Auxin Efflux Carrier (ZMO0688), Zymomonas mobilis

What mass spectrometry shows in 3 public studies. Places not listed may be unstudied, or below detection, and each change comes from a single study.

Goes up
- Zymomonas mobilis ZM4 cells grown in minimal medium with glucose vs Zymomonas mobilis ZM4 cells grown in rich medium with glucose | minimal vs rich medium, anaerobic, stationary phase | quantified only in MMG anaerobic stationary (n=3)
- anaerobic minimal-medium cultures of Zymomonas mobilis ZM4 grown on glucose | ammonium-limited shift to N2 fixation (2 h) vs ammonium-replete control at 2 h | 1.8x (n=2)

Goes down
- Zymomonas mobilis ZM4 cultures grown anaerobically | 25% hydrolysate vs minimal medium | 1.9x (n=3)
- Zymomonas mobilis ZM4 cultures grown anaerobically | 100% hydrolysate vs minimal medium | 2.8x (n=3)